== Arabidopsis thaliana SAM1, S-adenosylmethionine synthase 1 ==

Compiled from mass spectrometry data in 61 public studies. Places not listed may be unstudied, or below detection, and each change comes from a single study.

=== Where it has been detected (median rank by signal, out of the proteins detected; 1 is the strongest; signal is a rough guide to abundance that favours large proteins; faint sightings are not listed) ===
* root — rank 160 of 4800 (7 studies, 22 to 840)
* shoot — rank 260 of 4400 (5 studies, 230 to 1400)
* cultured cells — rank 310 of 5100 (2 studies, 310 to 320)
* seedling (Arabidopsis thaliana with Actinacidiphila cocklensis) — rank 230 of 2400 (1 study)
* seedling (Arabidopsis thaliana with Actinacidiphila bryophytorum) — rank 240 of 2400 (1 study)
* rosette — rank 310 of 3100 (4 studies, 110 to 400)
* seedling — rank 380 of 3800 (17 studies, middle half 140 to 520)
* leaf — rank 640 of 2600 (13 studies, middle half 490 to 1100)
* cell suspension culture — rank 900 of 4800 (1 study)
* whole plant — rank 990 of 4600 (5 studies, 400 to 1600)
* leaf epidermis — rank 940 of 3700 (1 study)
* leaf epidermis (Arabidopsis thaliana with Fusarium graminearum) — rank 1000 of 3600 (1 study)
* leaf trichomes — rank 600 of 940 (1 study)
* mature pollen — rank 1200 of 3700 (1 study)
* seed — rank 2900 of 7800 (1 study)

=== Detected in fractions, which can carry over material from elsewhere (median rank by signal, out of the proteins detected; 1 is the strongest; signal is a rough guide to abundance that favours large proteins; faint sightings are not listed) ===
* hypocotyl, cytosol — rank 49 of 2900 (1 study)
* leaf, membranes — rank 510 of 2600 (1 study)
* cell suspension culture, soluble fraction — rank 1700 of 6000 (1 study)

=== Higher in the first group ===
* chromatin-enriched fraction of 5-day-old etiolated Arabidopsis thaliana Col-0 seedling shoots; low phosphate with jasmonic acid vs control medium: 11× (n=3)
* roots of Arabidopsis thaliana seedlings; G. diazotrophicus PAL5 volatiles (21 days) vs no volatiles: 2.3× (n=3)
* seeds of Arabidopsis thaliana Col-0; 72 h vs 48 h after imbibition: 3.2× (n=3)
* Arabidopsis thaliana Col-0 plants; nitrogen starvation vs control with nitrogen: 2.1× (n=4)
* Arabidopsis thaliana plants; nitrogen starvation vs control with nitrogen, in atg5 knockout: 1.6× (n=4)
* Arabidopsis thaliana plants; nitrogen starvation vs control with nitrogen, in atg7 knockout: 1.9× (n=4)
* Arabidopsis thaliana plants; nitrogen starvation vs control with nitrogen, in atg8 nine-gene mutant: 1.8× (n=4)

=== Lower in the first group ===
* rosette leaves of hydroponically grown Arabidopsis thaliana Col-0 plants; iron deficiency vs control: 1.7× (n=4)
* rosette leaves of hydroponically grown Arabidopsis thaliana Col-0 plants; simultaneous copper and iron deficiency vs control: 1.7× (n=4)
* roots of 11-day-old Arabidopsis thaliana seedlings; 10 mM KNO3 vs 1 mM KNO3, in nlp7 mutant: 1.5× (n=4)
* seeds of Arabidopsis thaliana accession Cvi-0 vs seeds of Arabidopsis thaliana accession Col-0; Cvi-0 vs Col-0, imbibed seeds, monosomal fraction: 2.4× (n=3)
* whole seedlings of Arabidopsis thaliana Col-0 grown 3 days in the dark; 24 h white light vs 0 h (etiolated): 1.7× (n=3)
* whole seedlings of Arabidopsis thaliana Col-0 grown 3 days in the dark; 48 h white light vs 0 h (etiolated): 1.9× (n=3)
* whole seedlings of Arabidopsis thaliana Col-0 grown 3 days in the dark; 72 h white light vs 0 h (etiolated): 2× (n=3)
* whole seedlings of Arabidopsis thaliana Col-0 grown 3 days in the dark; 96 h white light vs 0 h (etiolated): 2× (n=3)
* Arabidopsis thaliana Col-0 plants; carbon starvation vs control with carbon: 2× (n=4)
* Arabidopsis thaliana plants; carbon starvation vs control with carbon, in atg5 knockout: 2.4× (n=4)
* Arabidopsis thaliana plants; carbon starvation vs control with carbon, in atg7 knockout: 1.8× (n=4)
* Arabidopsis thaliana plants; carbon starvation vs control with carbon, in atg8 nine-gene mutant: 1.8× (n=4)

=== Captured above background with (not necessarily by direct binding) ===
* pull-downs from leaves of four-week-old Arabidopsis thaliana plants 24 h after inoculation with Pseudomonas syringae pv. maculicola ES4326; K48-linked tetraubiquitin pull-down vs monoubiquitin: 2.1× (n=3)
* anti-GFP pull-downs from leaves of adult Arabidopsis thaliana plants inoculated with Pseudomonas syringae pv. tomato DC3000 (HopZ1a); YFP-RH3 pull-down vs untransformed control, Pst DC3000 (HopZ1a) inoculated: 3.8× (n=3)

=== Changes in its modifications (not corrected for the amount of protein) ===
* K180 ubiquitination (K-ε-GG) (P23686): 10-day-old Arabidopsis thaliana seedlings; dexamethasone (10 µM, 6 h, VND7 induction) vs mock, in VND7-VP16-GR line: 1.8× lower (n=4)